Title: TG 18:3_38:4

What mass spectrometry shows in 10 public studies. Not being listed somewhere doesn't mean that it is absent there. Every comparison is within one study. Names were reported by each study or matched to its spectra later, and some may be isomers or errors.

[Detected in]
blood plasma (Homo sapiens) [3 studies]
liver (Mus musculus) [2 studies]
blood serum (Homo sapiens) [1 study]
umbilical cord blood plasma (Homo sapiens) [1 study]
A549 cells (Homo sapiens) [1 study]
liver tumor (Mus musculus) [1 study]
white adipose tissue (Myotis lucifugus) [1 study]

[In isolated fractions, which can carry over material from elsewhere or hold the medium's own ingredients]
SH-SY5Y cells, endolysosomes (Homo sapiens) [1 study]

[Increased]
high fat diet vs control diet, both PBS injected — liver of adult male C57BL/6N mice — 3.8-fold (n=4)